== LPD1_1 (Dihydrolipoyl dehydrogenase 1_ chloroplastic), Zea mays ==

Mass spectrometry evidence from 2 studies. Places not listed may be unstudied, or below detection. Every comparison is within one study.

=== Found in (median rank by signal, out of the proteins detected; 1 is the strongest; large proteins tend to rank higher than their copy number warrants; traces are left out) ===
• root [no. 930 of 5200 (1 study)]
• embryo [no. 680 of 1700 (1 study)]

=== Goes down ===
• callus induced in culture from immature zygotic embryos of maize Tuxpeño VS-535 vs immature zygotic embryos of maize Tuxpeño VS-535; callus induced from immature embryo (one month) vs immature embryo: quantified only in Immature embryo (n=3)